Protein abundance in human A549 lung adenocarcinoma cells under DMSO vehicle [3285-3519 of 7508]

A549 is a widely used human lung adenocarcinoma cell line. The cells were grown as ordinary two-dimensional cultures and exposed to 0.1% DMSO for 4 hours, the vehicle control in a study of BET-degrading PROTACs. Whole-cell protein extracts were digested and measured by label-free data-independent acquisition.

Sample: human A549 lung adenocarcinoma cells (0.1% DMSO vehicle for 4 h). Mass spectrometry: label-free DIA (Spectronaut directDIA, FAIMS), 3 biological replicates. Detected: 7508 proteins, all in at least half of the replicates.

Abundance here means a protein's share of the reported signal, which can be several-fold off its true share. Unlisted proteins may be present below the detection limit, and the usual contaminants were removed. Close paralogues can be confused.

{"Gene": "ANK2", "Protein name": "Ankyrin-2", "Share (ppm)": 27}
{"Gene": "PON3", "Protein name": "Serum paraoxonase/lactonase 3", "Share (ppm)": 27}
{"Gene": "USP24", "Protein name": "Ubiquitin carboxyl-terminal hydrolase 24", "Share (ppm)": 27}
{"Gene": "ACADS", "Protein name": "Short-chain specific acyl-CoA dehydrogenase, mitochondrial", "Share (ppm)": 27}
{"Gene": "ZC3H14", "Protein name": "Zinc finger CCCH domain-containing protein 14", "Share (ppm)": 27}
{"Gene": "IRF3", "Protein name": "Interferon regulatory factor 3", "Share (ppm)": 27}
{"Gene": "FAH", "Protein name": "Fumarylacetoacetase", "Share (ppm)": 27}
{"Gene": "URI1", "Protein name": "Unconventional prefoldin RPB5 interactor 1", "Share (ppm)": 27}
{"Gene": "ANKS1A", "Protein name": "Ankyrin repeat and SAM domain-containing protein 1A", "Share (ppm)": 27}
{"Gene": "MAN2B1", "Protein name": "Lysosomal alpha-mannosidase", "Share (ppm)": 27}
{"Gene": "CRADD", "Protein name": "Death domain-containing protein CRADD", "Share (ppm)": 27}
{"Gene": "VAMP7", "Protein name": "Vesicle-associated membrane protein 7", "Share (ppm)": 27}
{"Gene": "ARMCX3", "Protein name": "Armadillo repeat-containing X-linked protein 3", "Share (ppm)": 27}
{"Gene": "GSK3B", "Protein name": "Glycogen synthase kinase-3 beta", "Share (ppm)": 27}
{"Gene": "SKIC3", "Protein name": "Superkiller complex protein 3", "Share (ppm)": 27}
{"Gene": "GLYR1", "Protein name": "Cytokine-like nuclear factor N-PAC", "Share (ppm)": 27}
{"Gene": "MTCL2", "Protein name": "Microtubule cross-linking factor 2", "Share (ppm)": 27}
{"Gene": "SMCHD1", "Protein name": "Structural maintenance of chromosomes flexible hinge domain-containing protein 1", "Share (ppm)": 27}
{"Gene": "CHTOP", "Protein name": "Chromatin target of PRMT1 protein", "Share (ppm)": 27}
{"Gene": "PUS7", "Protein name": "Pseudouridylate synthase 7 homolog", "Share (ppm)": 27}
{"Gene": "SETD7", "Protein name": "Histone-lysine N-methyltransferase SETD7", "Share (ppm)": 27}
{"Gene": "ALG5", "Protein name": "Dolichyl-phosphate beta-glucosyltransferase", "Share (ppm)": 27}
{"Gene": "PTPN9", "Protein name": "Tyrosine-protein phosphatase non-receptor type 9", "Share (ppm)": 27}
{"Gene": "DCK", "Protein name": "Deoxycytidine kinase", "Share (ppm)": 27}
{"Gene": "SBNO1", "Protein name": "Protein strawberry notch homolog 1", "Share (ppm)": 27}
{"Gene": "SMAD3", "Protein name": "Mothers against decapentaplegic homolog 3", "Share (ppm)": 27}
{"Gene": "INTS3", "Protein name": "Integrator complex subunit 3", "Share (ppm)": 27}
{"Gene": "ATP13A3", "Protein name": "Polyamine-transporting ATPase 13A3", "Share (ppm)": 27}
{"Gene": "TNPO2", "Protein name": "Transportin-2", "Share (ppm)": 27}
{"Gene": "BCAT1", "Protein name": "Branched-chain-amino-acid aminotransferase, cytosolic", "Share (ppm)": 27}
{"Gene": "NEK9", "Protein name": "Serine/threonine-protein kinase Nek9", "Share (ppm)": 27}
{"Gene": "ABCB8", "Protein name": "Mitochondrial potassium channel ATP-binding subunit", "Share (ppm)": 27}
{"Gene": "PTTG1IP", "Protein name": "Pituitary tumor-transforming gene 1 protein-interacting protein", "Share (ppm)": 27}
{"Gene": "GOLPH3", "Protein name": "Golgi phosphoprotein 3", "Share (ppm)": 27}
{"Gene": "CELSR1", "Protein name": "Cadherin EGF LAG seven-pass G-type receptor 1", "Share (ppm)": 27}
{"Gene": "HSF1", "Protein name": "Heat shock factor protein 1", "Share (ppm)": 27}
{"Gene": "TBL3", "Protein name": "Transducin beta-like protein 3", "Share (ppm)": 27}
{"Gene": "FASTKD5", "Protein name": "FAST kinase domain-containing protein 5, mitochondrial", "Share (ppm)": 27}
{"Gene": "TAP1", "Protein name": "Antigen peptide transporter 1", "Share (ppm)": 26}
{"Gene": "CCDC25", "Protein name": "Coiled-coil domain-containing protein 25", "Share (ppm)": 26}
{"Gene": "PPFIA1", "Protein name": "Liprin-alpha-1", "Share (ppm)": 26}
{"Gene": "DDB2", "Protein name": "DNA damage-binding protein 2", "Share (ppm)": 26}
{"Gene": "RAB29", "Protein name": "Ras-related protein Rab-7L1", "Share (ppm)": 26}
{"Gene": "TUBGCP2", "Protein name": "Gamma-tubulin complex component 2", "Share (ppm)": 26}
{"Gene": "ACY1", "Protein name": "Aminoacylase-1", "Share (ppm)": 26}
{"Gene": "TTF2", "Protein name": "Transcription termination factor 2", "Share (ppm)": 26}
{"Gene": "ARPIN", "Protein name": "Arpin", "Share (ppm)": 26}
{"Gene": "FRG1", "Protein name": "Protein FRG1", "Share (ppm)": 26}
{"Gene": "MARCKS", "Protein name": "Myristoylated alanine-rich C-kinase substrate", "Share (ppm)": 26}
{"Gene": "CGGBP1", "Protein name": "CGG triplet repeat-binding protein 1", "Share (ppm)": 26}
{"Gene": "TBC1D4", "Protein name": "TBC1 domain family member 4", "Share (ppm)": 26}
{"Gene": "ENDOG", "Protein name": "Endonuclease G, mitochondrial", "Share (ppm)": 26}
{"Gene": "HSD17B7", "Protein name": "3-keto-steroid reductase/17-beta-hydroxysteroid dehydrogenase 7", "Share (ppm)": 26}
{"Gene": "FIBP", "Protein name": "Acidic fibroblast growth factor intracellular-binding protein", "Share (ppm)": 26}
{"Gene": "RCC1L", "Protein name": "RCC1-like G exchanging factor-like protein", "Share (ppm)": 26}
{"Gene": "PHF14", "Protein name": "PHD finger protein 14", "Share (ppm)": 26}
{"Gene": "WIPF2", "Protein name": "WAS/WASL-interacting protein family member 2", "Share (ppm)": 26}
{"Gene": "GCA", "Protein name": "Grancalcin", "Share (ppm)": 26}
{"Gene": "RBBP5", "Protein name": "Retinoblastoma-binding protein 5", "Share (ppm)": 26}
{"Gene": "MED1", "Protein name": "Mediator of RNA polymerase II transcription subunit 1", "Share (ppm)": 26}
{"Gene": "ARAP1", "Protein name": "Arf-GAP with Rho-GAP domain, ANK repeat and PH domain-containing protein 1", "Share (ppm)": 26}
{"Gene": "HEATR5A", "Protein name": "HEAT repeat-containing protein 5A", "Share (ppm)": 26}
{"Gene": "SDF2", "Protein name": "Stromal cell-derived factor 2", "Share (ppm)": 26}
{"Gene": "YJU2", "Protein name": "Splicing factor YJU2", "Share (ppm)": 26}
{"Gene": "GEMIN4", "Protein name": "Gem-associated protein 4", "Share (ppm)": 26}
{"Gene": "METTL14", "Protein name": "N(6)-adenosine-methyltransferase non-catalytic subunit METTL14", "Share (ppm)": 26}
{"Gene": "DHRS7B", "Protein name": "Dehydrogenase/reductase SDR family member 7B", "Share (ppm)": 26}
{"Gene": "LIPA", "Protein name": "Lysosomal acid lipase/cholesteryl ester hydrolase", "Share (ppm)": 26}
{"Gene": "ABRAXAS2", "Protein name": "BRISC complex subunit Abraxas 2", "Share (ppm)": 26}
{"Gene": "YTHDF1", "Protein name": "YTH domain-containing family protein 1", "Share (ppm)": 26}
{"Gene": "TARS2", "Protein name": "Threonine--tRNA ligase, mitochondrial", "Share (ppm)": 26}
{"Gene": "GABARAPL2", "Protein name": "Gamma-aminobutyric acid receptor-associated protein-like 2", "Share (ppm)": 26}
{"Gene": "SSR3", "Protein name": "Translocon-associated protein subunit gamma", "Share (ppm)": 26}
{"Gene": "MSI2", "Protein name": "RNA-binding protein Musashi homolog 2", "Share (ppm)": 26}
{"Gene": "EIF4G3", "Protein name": "Eukaryotic translation initiation factor 4 gamma 3", "Share (ppm)": 26}
{"Gene": "SPTLC2", "Protein name": "Serine palmitoyltransferase 2", "Share (ppm)": 26}
{"Gene": "YY1", "Protein name": "Transcriptional repressor protein YY1", "Share (ppm)": 26}
{"Gene": "COG6", "Protein name": "Conserved oligomeric Golgi complex subunit 6", "Share (ppm)": 26}
{"Gene": "USP34", "Protein name": "Ubiquitin carboxyl-terminal hydrolase 34", "Share (ppm)": 26}
{"Gene": "SYNE1", "Protein name": "Nesprin-1", "Share (ppm)": 26}
{"Gene": "RAB4A", "Protein name": "Ras-related protein Rab-4A", "Share (ppm)": 26}
{"Gene": "ZC3H4", "Protein name": "Zinc finger CCCH domain-containing protein 4", "Share (ppm)": 26}
{"Gene": "ZPR1", "Protein name": "Zinc finger protein ZPR1", "Share (ppm)": 26}
{"Gene": "MRPL55", "Protein name": "Large ribosomal subunit protein mL55", "Share (ppm)": 26}
{"Gene": "NT5DC1", "Protein name": "5'-nucleotidase domain-containing protein 1", "Share (ppm)": 26}
{"Gene": "ABLIM1", "Protein name": "Actin-binding LIM protein 1", "Share (ppm)": 26}
{"Gene": "NAA16", "Protein name": "N-alpha-acetyltransferase 16, NatA auxiliary subunit", "Share (ppm)": 26}
{"Gene": "VPS51", "Protein name": "Vacuolar protein sorting-associated protein 51 homolog", "Share (ppm)": 26}
{"Gene": "AEBP2", "Protein name": "Zinc finger protein AEBP2", "Share (ppm)": 26}
{"Gene": "MYD88", "Protein name": "Myeloid differentiation primary response protein MyD88", "Share (ppm)": 26}
{"Gene": "MSRA", "Protein name": "Mitochondrial peptide methionine sulfoxide reductase", "Share (ppm)": 26}
{"Gene": "LRRFIP2", "Protein name": "Leucine-rich repeat flightless-interacting protein 2", "Share (ppm)": 26}
{"Gene": "DUSP12", "Protein name": "Dual specificity protein phosphatase 12", "Share (ppm)": 25}
{"Gene": "WDR19", "Protein name": "WD repeat-containing protein 19", "Share (ppm)": 25}
{"Gene": "SRGAP1", "Protein name": "SLIT-ROBO Rho GTPase-activating protein 1", "Share (ppm)": 25}
{"Gene": "ATP6V1B2", "Protein name": "V-type proton ATPase subunit B, brain isoform", "Share (ppm)": 25}
{"Gene": "VPS35L", "Protein name": "VPS35 endosomal protein-sorting factor-like", "Share (ppm)": 25}
{"Gene": "COX19", "Protein name": "Cytochrome c oxidase assembly protein COX19", "Share (ppm)": 25}
{"Gene": "JPT1", "Protein name": "Jupiter microtubule associated homolog 1", "Share (ppm)": 25}
{"Gene": "TMX2", "Protein name": "Thioredoxin-related transmembrane protein 2", "Share (ppm)": 25}
{"Gene": "NAT1", "Protein name": "Arylamine N-acetyltransferase 1", "Share (ppm)": 25}
{"Gene": "CLP1", "Protein name": "Polyribonucleotide 5'-hydroxyl-kinase Clp1", "Share (ppm)": 25}
{"Gene": "GCC2", "Protein name": "GRIP and coiled-coil domain-containing protein 2", "Share (ppm)": 25}
{"Gene": "CTDP1", "Protein name": "RNA polymerase II subunit A C-terminal domain phosphatase", "Share (ppm)": 25}
{"Gene": "ARHGEF11", "Protein name": "Rho guanine nucleotide exchange factor 11", "Share (ppm)": 25}
{"Gene": "TP53BP2", "Protein name": "Apoptosis-stimulating of p53 protein 2", "Share (ppm)": 25}
{"Gene": "SNAP29", "Protein name": "Synaptosomal-associated protein 29", "Share (ppm)": 25}
{"Gene": "WWC3", "Protein name": "Protein WWC3", "Share (ppm)": 25}
{"Gene": "ERF", "Protein name": "ETS domain-containing transcription factor ERF", "Share (ppm)": 25}
{"Gene": "DLG1", "Protein name": "Disks large homolog 1", "Share (ppm)": 25}
{"Gene": "RPL29", "Protein name": "Large ribosomal subunit protein eL29", "Share (ppm)": 25}
{"Gene": "SMARCAD1", "Protein name": "SWI/SNF-related matrix-associated actin-dependent regulator of chromatin subfamily A containing DEAD/H box 1", "Share (ppm)": 25}
{"Gene": "SRP19", "Protein name": "Signal recognition particle 19 kDa protein", "Share (ppm)": 25}
{"Gene": "TRAF2", "Protein name": "TNF receptor-associated factor 2", "Share (ppm)": 25}
{"Gene": "TRIOBP", "Protein name": "TRIO and F-actin-binding protein", "Share (ppm)": 25}
{"Gene": "TAOK3", "Protein name": "Serine/threonine-protein kinase TAO3", "Share (ppm)": 25}
{"Gene": "ARIH2", "Protein name": "E3 ubiquitin-protein ligase ARIH2", "Share (ppm)": 25}
{"Gene": "PCLAF", "Protein name": "PCNA-associated factor", "Share (ppm)": 25}
{"Gene": "GALNT4", "Protein name": "Polypeptide N-acetylgalactosaminyltransferase 4", "Share (ppm)": 25}
{"Gene": "COG4", "Protein name": "Conserved oligomeric Golgi complex subunit 4", "Share (ppm)": 25}
{"Gene": "MIOS", "Protein name": "GATOR2 complex protein MIOS", "Share (ppm)": 25}
{"Gene": "GGPS1", "Protein name": "Geranylgeranyl pyrophosphate synthase", "Share (ppm)": 25}
{"Gene": "SLC67A1", "Protein name": "Solute carrier family 67 member A1", "Share (ppm)": 25}
{"Gene": "CEP350", "Protein name": "Centrosome-associated protein 350", "Share (ppm)": 25}
{"Gene": "IBTK", "Protein name": "Inhibitor of Bruton tyrosine kinase", "Share (ppm)": 25}
{"Gene": "LEO1", "Protein name": "RNA polymerase-associated protein LEO1", "Share (ppm)": 25}
{"Gene": "TRMT6", "Protein name": "tRNA (adenine(58)-N(1))-methyltransferase non-catalytic subunit TRM6", "Share (ppm)": 25}
{"Gene": "BAG3", "Protein name": "BAG family molecular chaperone regulator 3", "Share (ppm)": 25}
{"Gene": "THG1L", "Protein name": "Probable tRNA(His) guanylyltransferase", "Share (ppm)": 25}
{"Gene": "INPP4B", "Protein name": "Inositol polyphosphate 4-phosphatase type II", "Share (ppm)": 25}
{"Gene": "ZDHHC17", "Protein name": "Palmitoyltransferase ZDHHC17", "Share (ppm)": 25}
{"Gene": "INTS2", "Protein name": "Integrator complex subunit 2", "Share (ppm)": 25}
{"Gene": "ADD1", "Protein name": "Alpha-adducin", "Share (ppm)": 25}
{"Gene": "POLR3D", "Protein name": "DNA-directed RNA polymerase III subunit RPC4", "Share (ppm)": 25}
{"Gene": "CYBA", "Protein name": "Cytochrome b-245 light chain", "Share (ppm)": 25}
{"Gene": "MINK1", "Protein name": "Misshapen-like kinase 1", "Share (ppm)": 25}
{"Gene": "TCP11L1", "Protein name": "T-complex protein 11-like protein 1", "Share (ppm)": 25}
{"Gene": "STXBP1", "Protein name": "Syntaxin-binding protein 1", "Share (ppm)": 25}
{"Gene": "ZNF609", "Protein name": "Zinc finger protein 609", "Share (ppm)": 25}
{"Gene": "BICC1", "Protein name": "Protein bicaudal C homolog 1", "Share (ppm)": 25}
{"Gene": "PUM2", "Protein name": "Pumilio homolog 2", "Share (ppm)": 25}
{"Gene": "CHCHD4", "Protein name": "Mitochondrial intermembrane space import and assembly protein 40", "Share (ppm)": 25}
{"Gene": "ATL2", "Protein name": "Atlastin-2", "Share (ppm)": 25}
{"Gene": "TRMT5", "Protein name": "tRNA (guanine(37)-N(1))-methyltransferase", "Share (ppm)": 25}
{"Gene": "CTSS", "Protein name": "Cathepsin S", "Share (ppm)": 25}
{"Gene": "MICU2", "Protein name": "Calcium uptake protein 2, mitochondrial", "Share (ppm)": 25}
{"Gene": "RNASEH2A", "Protein name": "Ribonuclease H2 subunit A", "Share (ppm)": 25}
{"Gene": "EPN2", "Protein name": "Epsin-2", "Share (ppm)": 25}
{"Gene": "EML3", "Protein name": "Echinoderm microtubule-associated protein-like 3", "Share (ppm)": 25}
{"Gene": "EIF4A2", "Protein name": "Eukaryotic initiation factor 4A-II", "Share (ppm)": 25}
{"Gene": "BDH2", "Protein name": "Dehydrogenase/reductase SDR family member 6", "Share (ppm)": 25}
{"Gene": "SP100", "Protein name": "Nuclear autoantigen Sp-100", "Share (ppm)": 25}
{"Gene": "SNX7", "Protein name": "Sorting nexin-7", "Share (ppm)": 25}
{"Gene": "ARHGEF28", "Protein name": "Rho guanine nucleotide exchange factor 28", "Share (ppm)": 25}
{"Gene": "RBM27", "Protein name": "RNA-binding protein 27", "Share (ppm)": 25}
{"Gene": "POLR2I", "Protein name": "DNA-directed RNA polymerase II subunit RPB9", "Share (ppm)": 25}
{"Gene": "AK6", "Protein name": "Adenylate kinase isoenzyme 6", "Share (ppm)": 25}
{"Gene": "AAMDC", "Protein name": "Mth938 domain-containing protein", "Share (ppm)": 25}
{"Gene": "CHKA", "Protein name": "Choline kinase alpha", "Share (ppm)": 25}
{"Gene": "EXOC8", "Protein name": "Exocyst complex component 8", "Share (ppm)": 25}
{"Gene": "FYCO1", "Protein name": "FYVE and coiled-coil domain-containing protein 1", "Share (ppm)": 25}
{"Gene": "CDC23", "Protein name": "Cell division cycle protein 23 homolog", "Share (ppm)": 25}
{"Gene": "AFAP1", "Protein name": "Actin filament-associated protein 1", "Share (ppm)": 25}
{"Gene": "SMYD5", "Protein name": "Protein-lysine N-trimethyltransferase SMYD5", "Share (ppm)": 25}
{"Gene": "URGCP", "Protein name": "Up-regulator of cell proliferation", "Share (ppm)": 25}
{"Gene": "FKBP15", "Protein name": "FK506-binding protein 15", "Share (ppm)": 25}
{"Gene": "TGS1", "Protein name": "Trimethylguanosine synthase", "Share (ppm)": 25}
{"Gene": "RNF181", "Protein name": "E3 ubiquitin-protein ligase RNF181", "Share (ppm)": 24}
{"Gene": "DNMBP", "Protein name": "Dynamin-binding protein", "Share (ppm)": 24}
{"Gene": "ENDOD1", "Protein name": "Endonuclease domain-containing 1 protein", "Share (ppm)": 24}
{"Gene": "FYTTD1", "Protein name": "UAP56-interacting factor", "Share (ppm)": 24}
{"Gene": "COX16", "Protein name": "Cytochrome c oxidase assembly protein COX16 homolog, mitochondrial", "Share (ppm)": 24}
{"Gene": "VPS39", "Protein name": "Vam6/Vps39-like protein", "Share (ppm)": 24}
{"Gene": "DHRS1", "Protein name": "Dehydrogenase/reductase SDR family member 1", "Share (ppm)": 24}
{"Gene": "SLC17A5", "Protein name": "Sialin", "Share (ppm)": 24}
{"Gene": "CPNE2", "Protein name": "Copine-2", "Share (ppm)": 24}
{"Gene": "SUZ12", "Protein name": "Polycomb protein SUZ12", "Share (ppm)": 24}
{"Gene": "RBM15", "Protein name": "RNA-binding protein 15", "Share (ppm)": 24}
{"Gene": "MTCL1", "Protein name": "Microtubule cross-linking factor 1", "Share (ppm)": 24}
{"Gene": "WDR13", "Protein name": "WD repeat-containing protein 13", "Share (ppm)": 24}
{"Gene": "CCDC97", "Protein name": "Coiled-coil domain-containing protein 97", "Share (ppm)": 24}
{"Gene": "BCL3", "Protein name": "B-cell lymphoma 3 protein", "Share (ppm)": 24}
{"Gene": "XPNPEP3", "Protein name": "Xaa-Pro aminopeptidase 3", "Share (ppm)": 24}
{"Gene": "ADA", "Protein name": "Adenosine deaminase", "Share (ppm)": 24}
{"Gene": "SVIL", "Protein name": "Supervillin", "Share (ppm)": 24}
{"Gene": "DST", "Protein name": "Dystonin", "Share (ppm)": 24}
{"Gene": "ATP6V0C", "Protein name": "V-type proton ATPase 16 kDa proteolipid subunit c", "Share (ppm)": 24}
{"Gene": "PCSK9", "Protein name": "Proprotein convertase subtilisin/kexin type 9", "Share (ppm)": 24}
{"Gene": "TFIP11", "Protein name": "Tuftelin-interacting protein 11", "Share (ppm)": 24}
{"Gene": "DNA2", "Protein name": "DNA replication ATP-dependent helicase/nuclease DNA2", "Share (ppm)": 24}
{"Gene": "MAPKAPK2", "Protein name": "MAP kinase-activated protein kinase 2", "Share (ppm)": 24}
{"Gene": "CSNK1G1", "Protein name": "Casein kinase I isoform gamma-1", "Share (ppm)": 24}
{"Gene": "ARK2N", "Protein name": "Protein ARK2N", "Share (ppm)": 24}
{"Gene": "MAP1LC3B2/MAP1LC3B", "Protein name": "Microtubule-associated protein 1 light chain 3 beta 2", "Share (ppm)": 24}
{"Gene": "CIC", "Protein name": "Protein capicua homolog", "Share (ppm)": 24}
{"Gene": "MCCC1", "Protein name": "Methylcrotonoyl-CoA carboxylase subunit alpha, mitochondrial", "Share (ppm)": 24}
{"Gene": "STK38", "Protein name": "Serine/threonine-protein kinase 38", "Share (ppm)": 24}
{"Gene": "TSEN34", "Protein name": "tRNA-splicing endonuclease subunit Sen34", "Share (ppm)": 24}
{"Gene": "PLIN2", "Protein name": "Perilipin-2", "Share (ppm)": 24}
{"Gene": "UAP1", "Protein name": "UDP-N-acetylhexosamine pyrophosphorylase", "Share (ppm)": 24}
{"Gene": "UTP25", "Protein name": "U3 small nucleolar RNA-associated protein 25 homolog", "Share (ppm)": 24}
{"Gene": "MELTF", "Protein name": "Melanotransferrin", "Share (ppm)": 24}
{"Gene": "ASL", "Protein name": "Argininosuccinate lyase", "Share (ppm)": 24}
{"Gene": "SRPK2", "Protein name": "SRSF protein kinase 2", "Share (ppm)": 24}
{"Gene": "PAK1IP1", "Protein name": "p21-activated protein kinase-interacting protein 1", "Share (ppm)": 24}
{"Gene": "PIGT", "Protein name": "GPI-anchor transamidase component PIGT", "Share (ppm)": 24}
{"Gene": "RIC8B", "Protein name": "Chaperone Ric-8B", "Share (ppm)": 24}
{"Gene": "UBE2V2", "Protein name": "Ubiquitin-conjugating enzyme E2 variant 2", "Share (ppm)": 24}
{"Gene": "JTB", "Protein name": "Protein JTB", "Share (ppm)": 24}
{"Gene": "TMF1", "Protein name": "TATA element modulatory factor", "Share (ppm)": 24}
{"Gene": "TIMM29", "Protein name": "Mitochondrial import inner membrane translocase subunit Tim29", "Share (ppm)": 24}
{"Gene": "WFS1", "Protein name": "Wolframin", "Share (ppm)": 24}
{"Gene": "GGA3", "Protein name": "ADP-ribosylation factor-binding protein GGA3", "Share (ppm)": 24}
{"Gene": "PHLDA2", "Protein name": "Pleckstrin homology-like domain family A member 2", "Share (ppm)": 24}
{"Gene": "DUS2", "Protein name": "tRNA-dihydrouridine(20) synthase [NAD(P)+]-like", "Share (ppm)": 24}
{"Gene": "PPP1R12C", "Protein name": "Protein phosphatase 1 regulatory subunit 12C", "Share (ppm)": 24}
{"Gene": "PPP2R5A", "Protein name": "Serine/threonine-protein phosphatase 2A 56 kDa regulatory subunit alpha isoform", "Share (ppm)": 24}
{"Gene": "TOMM22", "Protein name": "Mitochondrial import receptor subunit TOM22 homolog", "Share (ppm)": 24}
{"Gene": "SSU72", "Protein name": "RNA polymerase II subunit A C-terminal domain phosphatase SSU72", "Share (ppm)": 24}
{"Gene": "CDC37L1", "Protein name": "Hsp90 co-chaperone Cdc37-like 1", "Share (ppm)": 24}
{"Gene": "PRKRIP1", "Protein name": "PRKR-interacting protein 1", "Share (ppm)": 24}
{"Gene": "VWA8", "Protein name": "von Willebrand factor A domain-containing protein 8", "Share (ppm)": 24}
{"Gene": "ACSF3", "Protein name": "Malonate--CoA ligase ACSF3, mitochondrial", "Share (ppm)": 24}
{"Gene": "MPC2", "Protein name": "Mitochondrial pyruvate carrier 2", "Share (ppm)": 24}
{"Gene": "SLAIN2", "Protein name": "SLAIN motif-containing protein 2", "Share (ppm)": 24}
{"Gene": "SCAF4", "Protein name": "SR-related and CTD-associated factor 4", "Share (ppm)": 24}
{"Gene": "AGRN", "Protein name": "Agrin", "Share (ppm)": 24}
{"Gene": "APOOL", "Protein name": "MICOS complex subunit MIC27", "Share (ppm)": 24}
{"Gene": "MOB2", "Protein name": "MOB kinase activator 2", "Share (ppm)": 24}
{"Gene": "NSMCE3", "Protein name": "Non-structural maintenance of chromosomes element 3 homolog", "Share (ppm)": 24}
{"Gene": "APPL1", "Protein name": "DCC-interacting protein 13-alpha", "Share (ppm)": 24}
{"Gene": "CWC15", "Protein name": "Spliceosome-associated protein CWC15 homolog", "Share (ppm)": 24}
{"Gene": "DHX38", "Protein name": "Pre-mRNA-splicing factor ATP-dependent RNA helicase PRP16", "Share (ppm)": 24}
{"Gene": "ARHGAP12", "Protein name": "Rho GTPase-activating protein 12", "Share (ppm)": 24}
{"Gene": "ZFAND6", "Protein name": "AN1-type zinc finger protein 6", "Share (ppm)": 24}